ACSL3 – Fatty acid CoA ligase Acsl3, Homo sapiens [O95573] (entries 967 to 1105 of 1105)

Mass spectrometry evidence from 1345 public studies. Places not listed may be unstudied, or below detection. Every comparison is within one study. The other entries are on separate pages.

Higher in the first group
monocyte-derived myeloid cells from healthy human blood donors vs monocytes from healthy human blood donors | M2 macrophages vs monocytes | 1.6-fold (n=3)
human MCF7 breast cancer cells | STARD7 shRNA knockdown vs control shRNA | 1.5-fold (n=3)
human MCF7 breast cancer cells | long-term estrogen-deprived (LTED) vs parental, both serum-starved and unstimulated | 7.1-fold (n=3)
human MCF7 breast cancer cells | long-term estrogen-deprived (LTED) cells in their own estrogen-free medium vs parental cells in normal medium | 6.2-fold (n=3)
human MCF7 breast cancer cells | long-term estrogen deprivation vs parental regular medium | 6.3-fold (n=3)
human MDA-MB-231 breast cancer cells | palbociclib (7 days) vs DMSO, in serum-containing medium | 2.1-fold (n=2)
human MDA-MB-231 breast cancer cells | palbociclib (7 days) vs DMSO, serum-free medium for the last 24 h | 1.8-fold (n=3)
human MDA-MB-231 triple-negative breast cancer cells | radioresistant vs parental (radiosensitive) | 1.6-fold (n=3)
human MDA-MB-435 cells | CPYPP (10 µM, 24 h) vs untreated | 1.5-fold (n=2)
primary human myotubes differentiated in culture from skeletal muscle myoblasts in serum-free medium | day 10 vs day 1 of differentiation, without IGF1 | 1.6-fold (n=4)
human OMM2.5 uveal melanoma cells expressing Cas9 with a doxycycline-inducible CDS2 sgRNA | doxycycline-induced CDS2 knockout vs DMSO vehicle | 1.6-fold (n=3)
formalin-fixed paraffin-embedded pancreas tissue from people | acinar cell carcinoma vs normal | 2.1-fold (n=9)
formalin-fixed paraffin-embedded pancreas tissue from people | pancreatic ductal adenocarcinoma vs normal | 2-fold (n=9)
human pancreatic ductal adenocarcinoma cells | sotorasib plus JWJ-01-306 vs sotorasib alone (5 days) | 1.6-fold (n=3)
pancreatic cells differentiated in vitro from human embryonic stem cell line HUES8 | day 59 duct-like organoids vs day 13 pancreatic progenitors | 1.7-fold (n=3)
human PaTu-8902 pancreatic cancer cells | 500 nM brequinar (7 days) vs DMSO | 1.6-fold (n=3)
human PaTu-8902 pancreatic cancer cells | 5 uM brequinar (7 days) vs DMSO | 1.7-fold (n=3)
human PaTu-8988T pancreatic cancer cells | 5 uM brequinar (24 h) vs DMSO | 1.3-fold (n=3)
human PC3 cells | compound T (48 h) vs DMSO | 1.9-fold (n=3)
human RD-ES Ewing sarcoma cells with doxycycline-inducible EWSR1-FLI1 shRNA | doxycycline-induced EWSR1-FLI1 knockdown vs untreated | 1.5-fold (n=3)
human induced pluripotent stem cell-derived retinal pigment epithelium monolayers | 48 h after enzymatic dissociation vs undissociated monolayer | 1.3-fold (n=3)
human SH-SY5Y neuroblastoma cells | retinoic acid in 10% FBS for 6 days vs undifferentiated | 3.1-fold (n=3)
human SH-SY5Y neuroblastoma cells | retinoic acid then retinoic acid plus TPA in 10% FBS for 6 days vs undifferentiated | 2.2-fold (n=3)
human SH-SY5Y neuroblastoma cells | retinoic acid in 3% FBS for 6 days vs undifferentiated | 2.6-fold (n=3)
human SH-SY5Y neuroblastoma cells | differentiation for 10 days vs undifferentiated, wild type | 1.9-fold (n=3)
full-thickness skin biopsies from leg wounds of healthy older adults | 2 days after wounding vs 1 day after wounding | 1.5-fold (n=14)
full-thickness skin biopsies from leg wounds of healthy older adults | 7 days after wounding vs 1 day after wounding | 1.4-fold (n=14)
in vitro stimulated primary human T cells | chronic vs acute stimulation at day 6 | 2-fold (n=3)
undifferentiated human THP-1 monocytic cells | 20 nm ammonium gold nanoparticles (15 µg/mL, 24 h) vs untreated | 1.6-fold (n=3)
human THP-1 cells | Semliki Forest virus infection vs mock | 1.7-fold (n=4)
human naive pluripotent stem cells differentiated in 2D culture toward trophectoderm | 2% DMSO vs N2B27 medium without DMSO | 1.7-fold
human VCaP prostate cancer cells after 2 days in hormone-deprived medium | 1 nM R1881 for 14 h vs DMSO | 2.8-fold (n=3)
human VCaP prostate cancer cells after 2 days in hormone-deprived medium | 1 nM R1881 for 28 h vs DMSO | 4.6-fold (n=3)

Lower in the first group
human 22Rv1 prostate cancer cells vs human RWPE-1 benign prostate epithelial cells | 22Rv1 prostate cancer cells vs benign RWPE-1 cells, both in MEM | 2.4-fold (n=3)
human 22Rv1 prostate cancer cells expressing CRISPRi | PTGES3 CRISPRi knockdown vs control sgRNA | 2.7-fold (n=3)
primary human alveolar type 2 epithelial cells cultured in decellularized human lung slices (newly synthesized proteins) | TGF-β1 (2 ng/ml, days 7-13) vs untreated, both at day 13 | 3-fold (n=4)
primary human brain astrocytes cultured from healthy cortical tissue | SARS-CoV-2 infection vs mock | 1.8-fold (n=3)
primary human brain astrocytes cultured from healthy cortical tissue | HIV-1 and SARS-CoV-2 co-infection vs mock | 1.8-fold (n=3)
human BT-549 breast cancer cells vs human MCF-10A breast epithelial cells | BT-549 triple-negative breast cancer cells vs non-tumorigenic MCF-10A cells | 3.7-fold (n=9)
human cerebral organoids derived from stem cells | day 25 vs day 0 of differentiation | 1.5-fold (n=4)
human cerebral organoids derived from stem cells | day 43 vs day 0 of differentiation | 1.6-fold (n=4)
human cerebral organoids derived from stem cells | day 70 vs day 0 of differentiation | 1.7-fold (n=4)
human cerebral organoids derived from stem cells | day 120 vs day 0 of differentiation | 1.7-fold (n=4)
10-week cortical organoids differentiated from human induced pluripotent stem cells vs human induced pluripotent stem cells (UCLiOO017-A-1 line) | cortical organoids (IDMA medium) vs undifferentiated iPSCs | 1.5-fold (n=3)
cultured human cells (FamC set) | Torin vs DMSO | 1.5-fold (n=4)
cultured human cells (FamB set) | Torin vs DMSO | 1.3-fold (n=4)
human neocortex-derived neuroepithelial stem cell cultures | 30 days of differentiation vs undifferentiated stem cells | 2.2-fold (n=3)
human neocortex-derived neuroepithelial stem cell cultures | 60 days of differentiation vs undifferentiated stem cells | 1.6-fold (n=3)
human neocortex-derived neuroepithelial stem cell cultures | 90 days of differentiation vs undifferentiated stem cells | 2.5-fold (n=3)
human neocortex-derived neuroepithelial stem cell cultures | 120 days of differentiation vs undifferentiated stem cells | 2.1-fold (n=2)
embryoid bodies differentiated from human hi12 iPSCs vs human hi12 induced pluripotent stem cells | embryoid bodies vs iPSCs | 1.7-fold (n=3)
embryoid bodies differentiated from human H9 embryonic stem cells vs human H9 embryonic stem cells | embryoid body differentiation vs undifferentiated stem cells | 1.8-fold (n=3)
esophageal epithelial biopsies from adults | eosinophilic esophagitis vs healthy control | 1.8-fold (n=10)
human HaCaT keratinocyte cells transduced with lentiviral shRNA | filaggrin shRNA knockdown vs scrambled shRNA control | 1.7-fold (n=4)
human HCC827 lung adenocarcinoma cells | gefitinib-resistant HCC827/GR vs parental HCC827 | 1.5-fold (n=3)
human HEK293 cells | SDHA knockout vs control | 1.6-fold (n=3)
human HEK293T cells | chronic heat stress 39 °C for 4 days vs 37 °C, Hsp90β knockout | 1.5-fold (n=3)
human HEK293T cells | 15 µM BI8626 (24 h) vs DMSO vehicle | 1.6-fold (n=4)
human induced pluripotent stem cells undergoing hepatogenic differentiation | day 12 of HC3X differentiation vs day 0 undifferentiated | 1.8-fold (n=4)
human induced pluripotent stem cells undergoing hepatogenic differentiation | day 20 of HC3X differentiation vs day 0 undifferentiated | 2.5-fold (n=4)
hepatic progenitor cells (day 9 of differentiation) derived from human embryonic stem cells | HNF4A DNA-binding domain deletion vs wild type, at day 9 | 3-fold (n=4)
human HT-29 colorectal adenocarcinoma cells | 25 µM mitragynine (24 h) vs DMSO vehicle | 1.8-fold (n=5)
H9 human embryonic stem cells differentiating into induced neurons by NGN2 induction | day 4 vs day 0 of neuronal differentiation | 1.9-fold (n=2)
H9 human embryonic stem cells differentiating into induced neurons by NGN2 induction | day 6 vs day 0 of neuronal differentiation | 1.9-fold (n=2)
H9 human embryonic stem cells differentiating into induced neurons by NGN2 induction | day 8 vs day 0 of neuronal differentiation | 1.8-fold (n=2)
H9 human embryonic stem cells differentiating into induced neurons by NGN2 induction | day 10 vs day 0 of neuronal differentiation | 1.6-fold (n=2)
H9 human embryonic stem cells differentiating into induced neurons by NGN2 induction | day 12 vs day 0 of neuronal differentiation | 1.9-fold (n=2)
human iPSC-derived cells carrying doxycycline-inducible NGN2, cultured feeder-free | day 7 of neuronal induction vs undifferentiated iPSCs | 1.7-fold (n=3)
human iPSC-derived cells carrying doxycycline-inducible NGN2, cultured feeder-free | day 14 of neuronal induction vs undifferentiated iPSCs | 1.5-fold (n=3)
human jejunal enteroids derived from adult stem cells | apical-out suspension culture vs Matrigel culture, both in differentiation medium for 6 days | 1.7-fold (n=4)
human K029A melanoma cells | chronic BRAF-inhibitor resistant vs parental, both DMSO-treated | 1.8-fold (n=3)
human LNCaP prostate cancer cells grown as 3D organoids in matrix | bicalutamide-resistant vs parental | 2.3-fold (n=4)
human LNCaP prostate cancer cells grown as 3D organoids in matrix | apalutamide-resistant vs parental | 7-fold (n=4)
human MCF-7 breast cancer cells FACS-sorted from 3D spheroids | co-culture with neural progenitor cells vs spheroids alone | 1.5-fold (n=4)
human MDA-MB-231 breast cancer cells vs human MCF-10A breast epithelial cells | MDA-MB-231 triple-negative breast cancer cells vs non-tumorigenic MCF-10A cells | 3.1-fold (n=9)
WHO grade I meningioma tumour tissue from patients | formalin-fixed paraffin-embedded vs fresh frozen preservation | 1.7-fold (n=8)
extracellular vesicles secreted by human MOLM-14 acute myeloid leukemia cells | 100 nM crenolanib vs DMSO control | 1.3-fold (n=3)
monocyte-derived myeloid cells from healthy human blood donors | CAF-induced MDSC vs immature dendritic cells | 2.4-fold (n=3)
human NCI-H510 small cell lung cancer cells with doxycycline-inducible ONECUT2 | ONECUT2 induction with doxycycline vs uninduced | 1.7-fold (n=4)
neural progenitor cells differentiated from human induced pluripotent stem cells vs human induced pluripotent stem cells | neural progenitor cells vs pluripotent stem cells | 3-fold (n=6)
3D neural stem cell spheroids derived from human SBAD2 iPSCs by neural induction vs human SBAD2 induced pluripotent stem cells | day 21 neural stem cells vs day 0 iPSCs | 2.3-fold (n=5)
human PC3 prostate cancer cells vs human RWPE-1 benign prostate epithelial cells | PC3 prostate cancer cells vs benign RWPE-1 cells, both in MEM | 1.7-fold (n=3)
orthotopic tumours from human LNCaP prostate cancer cells grown in the prostate of male nude mice | castration-resistant LNCaP-AI vs hormone-naive LNCaP tumours | 7.7-fold (n=3)
in vitro differentiated human SGBS adipocytes | 10 µM TBBPA vs DMSO (8 days) | 1.5-fold (n=4)
human pluripotent stem cells differentiating into cerebral organoids | 8 days vs 0 min of differentiation | 1.3-fold (n=4)
tissue-engineered human veins | reconditioning with whole blood vs decellularized | 1.3-fold (n=15)
human WERI-RB1 retinoblastoma cells | etoposide-resistant WERI-ETOR vs parental WERI-RB1 | 2-fold (n=5)

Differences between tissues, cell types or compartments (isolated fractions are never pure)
Homo sapiens | primary adipocytes vs stromal vascular fraction | 1.8-fold higher (n=7)
extracellular vesicles isolated by density gradient from postmortem brain tissue of individuals with Alzheimer's disease | density fraction 4 (endo-lysosomal-enriched EVs) vs fraction 1 (plasma membrane-enriched EVs) | 2.1-fold higher (n=8)
extracellular vesicles isolated by density gradient from postmortem brain tissue of individuals with Alzheimer's disease | density fraction 8 vs fraction 1 | 2.3-fold higher (n=5)
Homo sapiens CD4+ T cells | membrane/organelle fraction vs cytosol, resting cells | 4.9-fold higher (n=3)
cortical brain tissue of healthy adult humans | isolated cerebral vessels vs bulk cortical tissue | 3.4-fold higher (n=4)
Homo sapiens cultured cells | nucleus vs cytoplasm in mock-infected cells | 12-fold lower (n=4)
Homo sapiens | cultured fibroblasts vs cultured keratinocytes | 5-fold lower (n=5)
Homo sapiens | foreskin fibroblasts vs H9 embryonic stem cells | 1.4-fold lower (n=3)
Homo sapiens foreskin fibroblasts | nuclear vs cytoplasmic fraction, mock-infected | 3.5-fold lower (n=3)
Homo sapiens plasma membrane | HBMEC/ciB vs hCMEC/D3 plasma membrane | 1.8-fold lower (n=3)
Homo sapiens HEK293F cells | nuclear fraction vs cytoplasmic fraction | 2.7-fold lower (n=4)
human HEK293T cells expressing cleavable epitope-tagged REEP5 | microsomes vs cell lysate | 1.7-fold higher (n=3)
human HEK293T cells expressing cleavable epitope-tagged SEC61b | microsomes vs cell lysate | 2-fold higher (n=3)
Homo sapiens | HepG2 cells vs PH5CH hepatocytes | 2.1-fold higher (n=3)
Homo sapiens | HLE cells vs PH5CH hepatocytes | 1.5-fold higher (n=3)
Homo sapiens | Huh-7 Lunet hepatoma cells vs HEK293 cells | 6.5-fold higher (n=4)
Homo sapiens | hiPS cells vs HEK293 cells, both carrying inducible KRAB-dCas9 | 3.1-fold higher (n=3)
sorted cells of the IDH1-mutant astrocytoma-derived line LGG275 after growth factor withdrawal | CD44-negative GLAST-negative oligodendrocyte-like cells vs CD44-positive GLAST-positive astrocyte-like cells | 1.7-fold lower (n=3)
Homo sapiens | MCF-7 vs HEK293 cells | 1.6-fold lower (n=3)
extracellular vesicles from human MDA-MB-231 breast cancer cells | MoVes vs small EVs | 3.7-fold higher (n=3)
human neural stem cells | nucleus vs cytosol | 1.5-fold higher (n=4)
Homo sapiens | hSYN1::dTomato+ neurons vs SOX2::EGFP+ progenitors at day 40 | 1.3-fold higher (n=3)
Homo sapiens | ductal organoids vs exocrine tissue | 3.6-fold higher (n=2)
Homo sapiens | stroma vs tumor epithelium | 2.7-fold lower (n=15)
Homo sapiens | PC3 vs 22RV1 cells, both vehicle controls in full medium | 2.9-fold higher (n=2)
Homo sapiens | RKO cells vs iPSCs | 1.3-fold lower (n=3)
Homo sapiens | fibroblast-like synoviocytes vs mesenchymal stromal cells | 1.6-fold lower (n=5)
Homo sapiens trophectoderm stem cells | extruded nanovesicles vs whole cell lysate | 2.5-fold higher (n=5)
Homo sapiens trophectoderm stem cells | extracellular vesicles vs whole cell lysate | 1.9-fold lower (n=6)

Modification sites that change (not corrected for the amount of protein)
K220 acetylation (O95573): human HAP1 cells | MS-275 (3 µM, 24 h) vs untreated | 1.6-fold higher (n=3)
K220 acetylation (O95573): human HAP1 cells | HDAC3 knockout with catalytically inactive HDAC3 vs wild type | 1.5-fold higher (n=3)
K363 acetylation (O95573): human HAP1 cells | MS-275 (3 µM, 24 h) vs untreated | 1.3-fold higher (n=3)
K363 GlyGly(K) remnant of ubiquitin and ISG15 conjugation (O95573): lipid droplets isolated from oleic acid-treated, Mycobacterium tuberculosis-infected human THP-1 macrophages | ISG15 knockdown vs control | quantified only in Control (n=3)
K507 acetylation (O95573): human HAP1 cells | MS-275 (3 µM, 24 h) vs untreated | 1.5-fold higher (n=3)
K507 acetylation (O95573): human HAP1 cells | HDAC3 knockout with catalytically inactive HDAC3 vs wild type | 1.7-fold higher (n=3)
K521 acetylation (O95573): human HAP1 cells | MS-275 (3 µM, 24 h) vs untreated | 1.3-fold higher (n=3)
K679 acetylation (O95573): human HAP1 cells | MS-275 (3 µM, 24 h) vs untreated | 1.7-fold higher (n=3)
K679 acetylation (O95573): human HAP1 cells | HDAC3 knockout with catalytically inactive HDAC3 vs wild type | 1.5-fold higher (n=3)
K679 GlyGly(K) remnant of ubiquitin and ISG15 conjugation (O95573): lipid droplets isolated from oleic acid-treated, Mycobacterium tuberculosis-infected human THP-1 macrophages | ISG15 knockdown vs control | 4.1-fold higher (n=3)
K706 GlyGly(K) remnant of ubiquitin and ISG15 conjugation (O95573): lipid droplets isolated from oleic acid-treated, Mycobacterium tuberculosis-infected human THP-1 macrophages | ISG15 knockdown vs control | quantified only in ISG15 knockdown (n=3)
K96 acetylation (O95573): human HAP1 cells | MS-275 (3 µM, 24 h) vs untreated | 1.5-fold higher (n=3)
K96 acetylation (O95573): human HAP1 cells | HDAC3 knockout with catalytically inactive HDAC3 vs wild type | 1.5-fold higher (n=3)
K96 GlyGly(K) remnant of ubiquitin and ISG15 conjugation (O95573): lipid droplets isolated from oleic acid-treated, Mycobacterium tuberculosis-infected human THP-1 macrophages | ISG15 knockdown vs control | 2.5-fold higher (n=3)
S62 phosphorylation (O95573): human ML-1 cells | 10% serum (10 min) vs untreated | 2.2-fold lower (n=4)
S683 phosphorylation (O95573): human NCI-H358 lung cancer cells | MRTX1257 (72 h) vs DMSO | 1.6-fold lower (n=4)
S683 phosphorylation (O95573): human MCF7 breast cancer cells | long-term estrogen-deprived (LTED) vs parental, both serum-starved and unstimulated | 7.7-fold higher (n=3)
S683 phosphorylation (O95573): human retinal pigment epithelial cells | USP7 inhibitor (2 h) vs untreated | 1.5-fold higher (n=3)
S683 phosphorylation (O95573): human retinal pigment epithelial cells | USP7 inhibitor (4 h) vs untreated | 1.8-fold higher (n=2)
S683 phosphorylation (O95573): human RPE-1 retinal pigment epithelial cells | DYRK1A(WT)-SFB overexpression vs parental | 11-fold higher (n=4)
S683 phosphorylation (O95573): human RPE-1 retinal pigment epithelial cells | kinase-dead DYRK1A(K188R)-SFB vs wild-type DYRK1A-SFB overexpression | 12-fold lower (n=4)
T688 phosphorylation (O95573): human retinal pigment epithelial cells | okadaic acid vs untreated | 1.4-fold lower (n=3)
Y351 phosphorylation (O95573): human SU-DHL-4 cells | additional 10% serum (10 min) vs untreated | 35-fold lower (n=4)